== hemA – Glutamyl-tRNA reductase, Bacillus subtilis ==

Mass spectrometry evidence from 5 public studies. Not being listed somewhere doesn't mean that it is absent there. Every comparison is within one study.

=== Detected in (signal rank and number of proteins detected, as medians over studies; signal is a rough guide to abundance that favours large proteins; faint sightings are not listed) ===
cultured cells; #1100 of 1700 (3 studies, 690 to 1100)

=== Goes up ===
pellicle biofilm of Bacillus subtilis NCIB 3610; 20 h vs 8 h of biofilm growth: 3.8x (n=3)
pellicle biofilm of Bacillus subtilis NCIB 3610; 32 h vs 8 h of biofilm growth: 2x (n=3)

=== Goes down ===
crude membrane fraction of Bacillus subtilis 168 carrying pRAG3::isaA grown in LB medium; subtilin-induced IsaA production (2 h) vs non-induced: quantified only in non-induced (n=3)